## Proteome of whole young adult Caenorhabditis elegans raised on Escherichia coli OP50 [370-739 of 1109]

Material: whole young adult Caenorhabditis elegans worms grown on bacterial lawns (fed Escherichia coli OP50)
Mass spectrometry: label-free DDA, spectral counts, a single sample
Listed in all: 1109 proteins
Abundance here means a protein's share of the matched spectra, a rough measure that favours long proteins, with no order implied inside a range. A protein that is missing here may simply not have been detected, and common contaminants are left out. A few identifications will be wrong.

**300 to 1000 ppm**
Glycoside hydrolase family 31 N-terminal domain-containing protein (aagr-4) [O17352]
Saccharopine dehydrogenase (aass-1) [U4PFH6]
ABC transporter domain-containing protein (abcf-1) [Q19554]
Aminopeptidase-like protein AC3.5 (AC3.5) [Q17405]
Probable medium-chain specific acyl-CoA dehydrogenase 10, mitochondrial (acdh-10) [Q22347]
Medium-chain specific acyl-CoA dehydrogenase, mitochondrial (acdh-7) [Q22781]
Putative 1-acyl-sn-glycerol-3-phosphate acyltransferase acl-1 (acl-1) [Q93841]
ATP-citrate synthase (acly-2) [P90731]
Probable acyl-coenzyme A oxidase acox-1.5 (acox-1.5) [P34355]
Histidine phosphatase family protein (acp-6) [Q9GUF2]
Acetyl-coenzyme A synthetase (acs-19) [Q18496]
Actin-2 (act-2) [P10984]
Alcohol dehydrogenase 1 (adh-1) [Q17334]
Adenylosuccinate lyase (adsl-1) [Q21774]
Activator of Hsp90 ATPase AHSA1-like N-terminal domain-containing protein (ahsa-1) [Q93168]
Fructose-bisphosphate aldolase 1 (aldo-1) [P54216]
Probable delta-1-pyrroline-5-carboxylate synthase (alh-13) [P54889]
10-formyltetrahydrofolate dehydrogenase (alh-3) [G5ECV9]
Putative aldehyde dehydrogenase family 7 member A1 homolog (alh-9) [P46562]
Apoptosis-linked gene 2-interacting protein X 1 (alx-1) [P34552]
AMP deaminase (ampd-1) [A0A2C9C377]
AP complex subunit beta (apb-1) [Q9N4F3]
Xaa-Pro aminopeptidase app-1 (app-1) [O44750]
Apyrase apy-1 (apy-1) [Q19202]
ADP-ribosylation factor 1-like 2 (arf-1) [Q10943]
Arrestin C-terminal-like domain-containing protein (arrd-25) [Q17624]
Probable very-long-chain enoyl-CoA reductase art-1 (art-1) [Q9N5Y2]
ATP synthase F(0) complex subunit B1, mitochondrial (asb-1) [Q20053]
Probable ATP synthase subunit g 2, mitochondrial (asg-2) [Q18803]
Peptidase A1 domain-containing protein (asp-13) [Q22972]
Peptidase A1 domain-containing protein (asp-2) [Q86NE0]
Aspartic protease 3 (asp-3) [P55956]
Peptidase A1 domain-containing protein (asp-5) [O01532]
Aspartic protease 6 (asp-6) [O01530]
ATPase family AAA domain-containing protein 3 (atad-3) [Q20748]
GB1/RHD3-type G domain-containing protein (atln-1) [Q9BMU4]
ATP synthase-coupling factor 6, mitochondrial (atp-4) [O16517]
Probable 3-hydroxyisobutyrate dehydrogenase, mitochondrial (B0250.5) [Q9XTI0]
Probable 3-hydroxyacyl-CoA dehydrogenase B0272.3 (B0272.3) [P41938]
Putative endoplasmic reticulum metallopeptidase 1-A (B0495.7) [Q09216]
Branched-chain-amino-acid aminotransferase, cytosolic (bcat-1) [P54688]
2-oxoisovalerate dehydrogenase subunit alpha, mitochondrial (bckd-1A) [O45924]
Cuticle collagen bli-1 (bli-1) [Q09457]
Probable succinyl-CoA:3-ketoacid coenzyme A transferase, mitochondrial (C05C10.3) [Q09450]
Uncharacterized protein C05D11.1 (C05D11.1) [P48053]
Uncharacterized integrin beta-like protein C05D9.3 (C05D9.3) [Q9GYK2]
N-acyl-aliphatic-L-amino acid amidohydrolase (C06A6.4) [Q5WRS4]
NADP-dependent oxidoreductase domain-containing protein (C07D8.6) [P91020]
AIP3 domain-containing protein (C14F11.4) [B3WFT8]
NADH dehydrogenase [ubiquinone] 1 beta subcomplex subunit 9 (C16A3.5) [Q18036]
G domain-containing protein (C18B2.5) [H2KYV3]
DeHydrogenases, Short chain (C30G12.2) [Q09486]
Thioredoxin domain-containing protein (C35B1.5) [O45060]
Probable UDP-N-acetylglucosamine pyrophosphorylase (C36A4.4) [Q18493]
Chitin-binding type-2 domain-containing protein (C39D10.7) [Q18529]
Alpha-carbonic anhydrase domain-containing protein (cah-4) [Q21614]
Chitin-binding domain protein cbd-1 (cbd-1) [O45599]
Transitional endoplasmic reticulum ATPase homolog 2 (cdc-48.2) [P54812]
CaDmium Responsive (cdr-4) [G5EDZ7]
CPG4 domain-containing protein (CELE_E01G4.6) [G5EDV0]
Small-subunit processome Utp12 domain-containing protein (CELE_F13H8.2) [Q19433]
N-acetyltransferase domain-containing protein (CELE_F21C10.9) [Q19661]
Signal recognition particle 54 kDa protein (CELE_F21D5.7) [G5EE80]
MOSC domain-containing protein (CELE_F22B8.7) [O45394]
RNA helicase (CELE_F33D11.10) [O44781]
Cytochrome c oxidase subunit 4 (CELE_F36A2.7) [P90860]
WD_REPEATS_REGION domain-containing protein (CELE_F46C5.9) [G5EFD7]
WD_REPEATS_REGION domain-containing protein (CELE_F49D11.10) [A7DT40]
ATP-dependent RNA helicase (CELE_F55F8.2) [P91340]
Uncharacterized protein (CELE_K03B8.6) [Q21182]
DUF1513 domain-containing protein (CELE_K09E2.3) [Q21392]
Xaa-Pro dipeptidase (CELE_K12C11.1) [O44995]
Alanine--glyoxylate aminotransferase 2, mitochondrial (CELE_T09B4.8) [O02158]
Hypoxia up-regulated protein 1 (CELE_T14G8.3) [Q22515]
DUF19 domain-containing protein (CELE_T19B10.2) [Q22562]
VWFA domain-containing protein (CELE_T19D12.4) [O76836]
Hypoxia up-regulated protein 1 (CELE_T24H7.2) [Q22758]
Developmentally-regulated GTP-binding protein 1 (CELE_T28D6.6) [G5EGL2]
arginine kinase (CELE_W10C8.5) [O45011]
10 kDa heat shock protein, mitochondrial (CELE_Y22D7AL.10) [Q965Q1]
NADP-dependent oxidoreductase domain-containing protein (CELE_Y39G8B.1) [Q9NAI5]
Ribosomal RNA-processing protein 12-like conserved domain-containing protein (CELE_Y46E12BL.2) [Q965N8]
DeHydrogenases, Short chain (CELE_Y47G6A.21) [Q9BL81]
S-formylglutathione hydrolase (CELE_Y48G10A.1) [G5EF86]
CC domain-containing protein (CELE_Y51H7C.13) [A0A7R9SVJ0]
U3 small nucleolar RNA-associated protein 13 C-terminal domain-containing protein (CELE_Y53C12B.1) [O18215]
FH2 domain-containing protein (CELE_Y55F3AM.13) [Q9N362]
CUE domain-containing protein (CELE_Y71F9AL.9) [Q9N4I3]
Peptidase M20 dimerisation domain-containing protein (CELE_Y71H2AM.11) [Q9BL46]
Acetyl-CoA hydrolase (CELE_ZK1320.9) [Q09657]
CSD domain-containing protein (cey-4) [G5EDV3]
COP9/Signalosome and eIF3 complex-shared subunit 1 (cif-1) [Q94261]
Probable coatomer subunit delta (copd-1) [Q09236]
Cytochrome c oxidase subunit 4 (cox-4) [Q9U329]
Chondroitin proteoglycan-2 (cpg-2) [P41996]
Cathepsin L-like (cpl-1) [O45734]
Peptidase C1A papain C-terminal domain-containing protein (cpr-9) [Q20950]
Calponin-homology (CH) domain-containing protein (cpt-2) [G5ECS9]
cystathionine gamma-lyase (cth-1) [O45391]
Catalase-2 (ctl-1) [O61235]
CTP synthase (ctps-1) [A0A8S4QD99]
Serine carboxypeptidase ctsa-1.1 (ctsa-1.1) [P52717]
Cytochrome c domain-containing protein (cyc-1) [Q18853]
Cytochrome c 2.1 (cyc-2.1) [P19974]
Peptidyl-prolyl cis-trans isomerase 5 (cyn-5) [P52013]
Cysteine synthase 3 (cysl-3) [O01592]
Co-chaperone protein daf-41 (daf-41) [Q23280]
RNA helicase (ddx-17) [Q9XUW5]
Vinculin (deb-1) [P19826]
D-2-hydroxyglutarate dehydrogenase, mitochondrial (dhgd-1) [G5EE46]
(3R)-3-hydroxyacyl-CoA dehydrogenase (dhs-25) [Q19246]
Protein dhs-3 (dhs-3) [A5JYX5]
Hydroxysteroid dehydrogenase-like protein 2 (dhs-6) [Q09979]
Dihydrolipoyllysine-residue succinyltransferase component of 2-oxoglutarate dehydrogenase complex, mitochondrial (dlst-1) [O45148]
DnaJ homolog subfamily C member 2 (dnj-11) [Q94216]
J domain-containing protein (dnj-29) [Q9U1V9]
Peptidase S9 prolyl oligopeptidase catalytic domain-containing protein (dpf-4) [Q19086]
Thioredoxin-related transmembrane protein 1 (dpy-11) [G5EC91]
Prolyl 4-hydroxylase subunit alpha-1 (dpy-18) [Q10576]
Dihydropyrimidine dehydrogenase [NADP(+)] (dpyd-1) [Q18164]
Microsomal triglyceride transfer protein homolog (dsc-4) [G5ECG7]
WD_REPEATS_REGION domain-containing protein (dyci-1) [O45087]
HECT-type E3 ubiquitin transferase (eel-1) [U4PBY0]
cGMP-dependent protein kinase egl-4 (egl-4) [O76360]
Eukaryotic translation initiation factor 4C (eif-1.a) [Q9TXU7]
Eukaryotic translation initiation factor 2A (eif-2A) [Q19052]
Eukaryotic translation initiation factor 3 subunit D (eif-3.D) [P30642]
Eukaryotic translation initiation factor 3 subunit F (eif-3.F) [Q18967]
Eukaryotic translation initiation factor 3 subunit H (eif-3.H) [O01974]
Eukaryotic translation initiation factor 3 subunit I (eif-3.I) [Q965S8]
Long chain fatty acid elongase 1 (elo-1) [G5EEE5]
NADPH--cytochrome P450 reductase (emb-8) [Q09590]
Ribosomal RNA small subunit methyltransferase nep-1 (emg-1) [Q9XX15]
NADP-dependent oxidoreductase domain-containing protein (exc-15) [Q22352]
Periodic tryptophan protein 2 homolog (F55F8.3) [P91341]
ATP synthase subunit delta, mitochondrial (F58F12.1) [Q09544]
Fumarylacetoacetase (fah-1) [Q94272]
Fatty-acid and retinol-binding protein 1 (far-1) [P34382]
Fatty-acid and retinol-binding protein 2 (far-2) [P34383]
phenylalanine--tRNA ligase (fars-1) [Q9GYS8]
Phenylalanine--tRNA ligase beta subunit (fars-3) [Q19713]
Omega-3 fatty acid desaturase fat-1 (fat-1) [Q9NEQ0]
Delta(9)-fatty-acid desaturase fat-6 (fat-6) [G5EGN2]
peptidylprolyl isomerase (fkb-2) [Q9U2Q8]
Ferritin (ftn-2) [Q9TYS3]
UDP-glucose 4-epimerase (gale-1) [Q564Q1]
glutamine--fructose-6-phosphate transaminase (isomerizing) (gfat-1) [Q19130]
NLE domain-containing protein (gldi-1) [Q9TYV3]
Guanine nucleotide-binding protein G(o) subunit alpha (goa-1) [P51875]
Aspartate aminotransferase, cytoplasmic (got-1.2) [Q22067]
Guanine nucleotide-binding protein subunit beta-1 (gpb-1) [P17343]
Probable glycerol-3-phosphate dehydrogenase 2 (gpdh-2) [P34517]
Glucose-6-phosphate isomerase (gpi-1) [Q7K707]
Glutathione peroxidase 2 (gpx-2) [O62327]
GRounDhog (Hedgehog-like family) (grd-14) [O02153]
Ground-like domain-containing protein (grl-16) [H2L083]
Glycogen [starch] synthase (gsy-1) [Q9U2D9]
Glycogenin-1 (gyg-1) [H2KYQ5]
3-hydroxyisobutyryl-CoA hydrolase, mitochondrial (hach-1) [Q19278]
2-hydroxyacyl-CoA lyase (hacl-1) [Q17474]
Probable 3-ketoacyl-CoA thiolase (hadb-1) [P34255]
Histidine--tRNA ligase (hars-1) [P34183]
Hemicentin (him-4) [G5EG33]
NADH-cytochrome b5 reductase (hpo-19) [O16521]
N-alpha-acetyltransferase 16, NatA auxiliary subunit (hpo-29) [Q8WTL6]
RRM domain-containing protein (hrpr-1) [Q9NLD1]
Histidine kinase/HSP90-like ATPase domain-containing protein (hsp-75) [Q2L6Y6]
Phosphotransferase (hxk-3) [Q9N4A5]
Isocitrate dehydrogenase (idh-2) [O17643]
Isocitrate dehydrogenase (idhg-1) [Q20049]
Intermediate filament protein ifa-4 (ifa-4) [P90900]
Intermediate filament protein ifc-1 (ifc-1) [O45168]
Eukaryotic translation initiation factor 5A-2 (iff-2) [Q20751]
MIF4G domain-containing protein (ifg-1) [A0A486WX07]
ERGIC-53-like protein (ile-1) [G5EDE8]
Importin subunit alpha-2 (ima-2) [P91276]
Importin subunit alpha-3 (ima-3) [Q19969]
2,3-bisphosphoglycerate-independent phosphoglycerate mutase (ipgm-1) [G5EFZ1]
Cytochrome b-c1 complex subunit Rieske, mitochondrial (isp-1) [O44512]
Isovaleryl-CoA dehydrogenase, mitochondrial (ivd-1) [G5EEH6]
Ribosome biogenesis protein BRX1 homolog (K12H4.3) [P34524]
Putative serine protease K12H4.7 (K12H4.7) [P34528]
Casein kinase I isoform alpha (kin-19) [P42168]
cAMP-dependent protein kinase regulatory subunit (kin-2) [P30625]
Casein kinase II subunit alpha (kin-3) [P18334]
VWFA domain-containing protein (kola-4) [Q9XUT9]
EGF-like domain-containing protein (kola-5) [Q9XUF9]
Laminin-like protein lam-2 (lam-2) [Q18823]
Leucine aminopeptidase 1 (lap-1) [P34629]
La-related protein 1 (larp-1) [D5MCN2]
Fatty acid-binding protein homolog 2 (lbp-2) [Q20224]
L-lactate dehydrogenase (ldh-1) [Q27888]
32 kDa beta-galactoside-binding lectin lec-3 (lec-3) [Q09581]
Galectin (lec-4) [Q9GNP5]
Galectin (lec-9) [G5EC10]
CCR4-NOT transcription complex subunit let-711 (let-711) [Q20937]
Electron transfer flavoprotein-ubiquinone oxidoreductase, mitochondrial (let-721) [Q11190]
Very-long-chain 3-oxooacyl-coA reductase let-767 (let-767) [Q09517]
Serine/threonine-protein phosphatase 2A catalytic subunit (let-92) [G5EGK8]
Pescadillo homolog (lpd-7) [Q95Y89]
Lysozyme-like protein 1 (lys-1) [O62415]
LYSozyme (lys-4) [Q20964]
MaoC-like domain-containing protein (maoc-1) [Q19058]
Methionine aminopeptidase 2 (map-2) [H1UBK1]
Methionine--tRNA ligase, cytoplasmic (mars-1) [Q20970]
Methylcrotonoyl-CoA carboxylase subunit alpha, mitochondrial (mccc-1) [O45430]
Major facilitator superfamily (MFS) profile domain-containing protein (mct-6) [O17328]
Malic enzyme (men-1) [Q9U296]
Probable methylmalonyl-CoA mutase, mitochondrial (mmcm-1) [Q23381]
Mitochondrial carrier (mtch-1) [H2KYJ5]
Probable methylenetetrahydrofolate reductase (NADPH) (mthf-1) [Q17693]
Troponin T (mup-2) [Q27371]
GHMP kinase C-terminal domain-containing protein (mvk-1) [A0A8S4QB65]
Calx-beta domain-containing protein (ncx-2) [H2KYP2]
Complex I-B14.7 (nduf-11) [Q17512]
Complex I-49kD (nduf-2.2) [Q22800]
NADH dehydrogenase [ubiquinone] 1 alpha subcomplex subunit 9, mitochondrial (nduf-9) [Q9N3H3]
Peptidase_M13_N domain-containing protein (nep-17) [O45569]
Neprilysin (nep-22) [Q22763]
Nucleolar GTP-binding protein 2 (ngp-1) [Q9XXN4]
Nidogen (nid-1) [Q93791]
Probable sodium/potassium-transporting ATPase subunit beta-3 (nkb-3) [Q9XUY5]
Myosin-11 (nmy-2) [G5EBY3]
Nucleolar GTP-binding protein 1 (nog-1) [O44411]
Nucleoporin_N domain-containing protein (npp-8) [Q95Y15]
Nicalin (nra-2) [A5JYX8]
Nematode Specific Peptide family (nsph-3.2) [Q17633]
26S rRNA (cytosine-C(5))-methyltransferase nsun-1 (nsun-1) [Q9TYV5]
tRNA (cytosine(34)-C(5))-methyltransferase (nsun-2) [Q9BL15]
Cytosolic purine 5'-nucleotidase (ntfc-1) [Q95X21]
NADH dehydrogenase [ubiquinone] 1 alpha subcomplex subunit 10, mitochondrial (nuo-4) [Q21233]
Proteasome subunit alpha type-4 (pas-3) [Q9N599]
Proteasome subunit alpha type-1 (pas-6) [O44156]
Proteasome subunit alpha type-3 (pas-7) [Q09583]
EF-hand domain-containing protein (pat-10) [G5EF37]
Proteasome subunit beta (pbs-1) [Q966I8]
Proteasome subunit beta (pbs-2) [O62102]
Proteasome subunit beta type-3 (pbs-3) [Q23237]
Proteasome subunit beta type-2 (pbs-4) [P91477]
Proteasome subunit pbs-5 (pbs-5) [Q9XUV0]
Protein disulfide-isomerase A6 homolog (pdi-6) [Q11067]
PERMeable eggshell (perm-4) [O44144]
Peptidase M20 dimerisation domain-containing protein (pes-9) [O18000]
Profilin-1 (pfn-1) [Q9XW16]
Guanyl-specific ribonuclease pgl-1 (pgl-1) [Q9TZQ3]
phosphoglucomutase (alpha-D-glucose-1,6-bisphosphate-dependent) (pgm-1) [Q21742]
Phosphoglucomutase-2 (pgm-2) [O45934]
Phosphoacetylglucosamine mutase (pgm-3) [Q19680]
Mitochondrial prohibitin complex protein 2 (phb-2) [P50093]
Perilipin-1 homolog (plin-1) [A8WHP8]
ABC transporter domain-containing protein (pmp-5) [H2L034]
Phosphoethanolamine N-methyltransferase 1 (pmt-1) [Q23552]
Coronin-7 (pod-1) [K8ESK9]
Protein phosphatase ppm-1.A (ppm-1.A) [Q19775]
Piwi domain-containing protein (ppw-2) [Q9N585]
Probable peroxiredoxin prdx-3 (prdx-3) [Q21824]
Piwi-like protein 1 (prg-1) [P90786]
Pre-mRNA-processing factor 19 (prp-19) [Q10051]
Pre-mRNA-splicing factor 8 homolog (prp-8) [P34369]
ribose-phosphate diphosphokinase (prps-1) [Q6AHR3]
Up-regulated in Daf-2 domain-containing protein (pud-1.2) [G5EET8]
Up-regulated in Daf-2 domain-containing protein (pud-2.1) [G5EBF3]
Pyruvate kinase (pyk-2) [Q23539]
Inorganic pyrophosphatase 1 (pyp-1) [Q18680]
Ras-related protein rab-11.1 (rab-11.1) [O01803]
Ras-related protein Rab-7a (rab-7) [Q23146]
UV excision repair protein RAD23 (rad-23) [Q23451]
RRM domain-containing protein (rbm-34) [Q95QL3]
Ras-like GTP-binding protein rhoA (rho-1) [Q22038]
RNAi-Induced Longevity (ril-1) [O17694]
TPR_REGION domain-containing protein (rmd-2) [Q8MQB5]
dTDP-D-glucose 4,6-dehydratase (rml-4) [Q17556]
RNA-binding protein RO60 (rop-1) [Q27274]
DNA-directed RNA polymerase II subunit RPB2 (rpb-2) [Q10578]
Large ribosomal subunit protein uL11 (rpl-12) [P61866]
Large ribosomal subunit protein eL13 (rpl-13) [P91128]
Large ribosomal subunit protein uL13 (rpl-13A) [Q27389]
Large ribosomal subunit protein eL14 (rpl-14) [Q9XVE9]
Large ribosomal subunit protein eL19 (rpl-19) [O02639]
Large ribosomal subunit protein eL21 (rpl-21) [P34334]
Large ribosomal subunit protein eL22 (rpl-22) [P52819]
Large ribosomal subunit protein uL23A (rpl-23A.1) [P48162]
Large ribosomal subunit protein eL27 (rpl-27) [P91914]
Large ribosomal subunit protein uL15 (rpl-27a) [Q9BKU5]
Large ribosomal subunit protein eL30 (rpl-30) [Q9XWS4]
60S ribosomal protein L32 (rpl-32) [Q22716]
Large ribosomal subunit protein P1 (rplp-1) [P91913]
Large ribosomal subunit protein P2 (rplp-2.1) [O01504]
PCI domain-containing protein (rpn-5) [Q19324]
26S proteasome non-ATPase regulatory subunit 6 (rpn-7) [Q20585]
26S proteasome non-ATPase regulatory subunit 7 (rpn-8) [O61792]
26S proteasome non-ATPase regulatory subunit 13 (rpn-9) [Q22253]
DNA-directed RNA polymerase I subunit RPA2 homolog (rpoa-2) [Q27493]
Plectin/eS10 N-terminal domain-containing protein (rps-10) [O01869]
Small ribosomal subunit protein eS12 (rps-12) [P49196]
Small ribosomal subunit protein uS15 (rps-13) [P51404]
Small ribosomal subunit protein uS19 (rps-15) [Q9XVP0]
Small ribosomal subunit protein eS19 (rps-19) [O18650]
Small ribosomal subunit protein uS10 (rps-20) [Q8WQA8]
Small ribosomal subunit protein eS21 (rps-21) [P49197]
Small ribosomal subunit protein uS12 (rps-23) [Q19877]
Small ribosomal subunit protein eS25 (rps-25) [P52821]
Small ribosomal subunit protein eS27 (rps-27) [Q9TXP0]
Probable 26S proteasome regulatory subunit 4 (rpt-2) [O16368]
Probable 26S proteasome regulatory subunit 10B (rpt-4) [O17071]
26S protease regulatory subunit 6A (rpt-5) [O76371]
RuvB-like 2 (ruvb-2) [Q9GZH2]
Probable S-adenosylmethionine synthase 3 (sams-3) [P50305]
Neuroglian (sax-7) [Q53U87]
Succinate dehydrogenase [ubiquinone] flavoprotein subunit, mitochondrial (sdha-2) [O44954]
Succinate dehydrogenase [ubiquinone] iron-sulfur subunit, mitochondrial (sdhb-1) [Q09545]
Yeast SEC homolog (sec-24.2) [Q23368]
Suppressor/enhancer of lin-12 protein 9 (sel-9) [O17528]
Stress-induced protein 1 (sip-1) [Q20363]
Mitochondrial dicarboxylate carrier (slc-25a10) [G5EE96]
Small nuclear ribonucleoprotein associated homolog 13 (snu-13) [Q21568]
AFG3-like protein spg-7 (spg-7) [Q9N3T5]
FACT complex subunit spt-16 (spt-16) [Q9N5R9]
Serine palmitoyltransferase 1 (sptl-1) [P91079]
RRM domain-containing protein (sqd-1) [Q4W5P0]
UDP-glucose 6-dehydrogenase (sqv-4) [Q19905]
SXP/RAL-2 family protein Ani s 5-like cation-binding domain-containing protein (srlf-1) [Q17698]
Serpin domain-containing protein (srp-7) [A9Z1L1]
Signal recognition particle subunit SRP68 (srpa-68) [Q20822]
Signal recognition particle subunit SRP72 (srpa-72) [P91240]
Lupus La protein (ssb-1) [O01806]
Stress-induced-phosphoprotein 1 (sti-1) [O16259]
Succinate--CoA ligase [ADP/GDP-forming] subunit alpha, mitochondrial (sucl-1) [P53596]
Succinate--CoA ligase (sucl-2) [O02642]
RRM domain-containing protein (sup-46) [Q9XVS2]
Acetoacetyl-CoA synthetase (sur-5) [Q21166]
6-phosphogluconate dehydrogenase, decarboxylating (T25B9.9) [Q17761]
2-hydroxyacyl-CoA lyase 2 (T26C12.1) [O61856]
Protein TolB (tag-10) [G5EG67]
Tubulin alpha-2 chain (tba-2) [P34690]
Tubulin alpha chain (tba-4) [G5EDD4]
Splicing factor 3B subunit 3 (teg-4) [O44985]
Probable mitochondrial import inner membrane translocase subunit tin-44 (tin-44) [O02161]
FERM domain-containing protein (tln-1) [G5EGK1]
Troponin T (tnt-2) [Q7Z072]
Mitochondrial import receptor subunit TOM40 homolog (tomm-40) [Q18090]
Translocon-associated protein subunit alpha (trap-1) [Q95XT5]
Translocon-associated protein subunit delta (trap-4) [Q9U238]
Transthyretin-like protein 15 (ttr-15) [Q22288]
Thioredoxin-like protein (txl-1) [G5EES9]
Splicing factor U2AF 65 kDa subunit (uaf-1) [P90978]
Peptidase M16 N-terminal domain-containing protein (ucr-2.2) [Q22370]
Peptidase M16 N-terminal domain-containing protein (ucr-2.3) [Q9TZ33]
UDP-glucuronosyltransferase (ugt-62) [Q21603]
Uterine Lumin Expressed/locailized (ule-3) [Q18947]
Ras-related protein Rab-2 (unc-108) [A0A2C9C2Y0]
Protein unc-112 (unc-112) [Q18685]
Kinesin heavy chain (unc-116) [P34540]
V-type proton ATPase 116 kDa subunit a 1 (unc-32) [P30628]
AO66 ankyrin (unc-44) [Q17490]
Actin-depolymerizing factor 2, isoform c (unc-60) [Q07749]
Spectrin beta chain (unc-70) [E0AHA7]
Beta-ureidopropionase (upb-1) [Q19437]
V-type proton ATPase subunit (vha-16) [Q95YD5]
V-type proton ATPase subunit S1 (vha-19) [Q9TYW1]
V-type proton ATPase 116 kDa subunit a 2 (vha-5) [G5EEK9]
Vitellogenin-3 (vit-3) [Q9N4J2]
Pyr_redox_2 domain-containing protein (wah-1) [Q9U229]
Putative phospholipase B-like 1 (Y37D8A.2) [Q9XWV2]
Ribosome biogenesis protein BOP1 homolog (Y48B6A.1) [Q9U2A9]
Uncharacterized protein Y92H12BR.3 (Y92H12BR.3) [Q9BPN8]
Receptor expression-enhancing protein (yop-1) [Q9N4G8]
Probable arginine kinase ZC434.8 (ZC434.8) [Q27535]
Ig-like domain-containing protein (zig-11) [Q9BPN5]
Probable dolichyl-diphosphooligosaccharide--protein glycosyltransferase subunit 3 (ZK686.3) [P34669]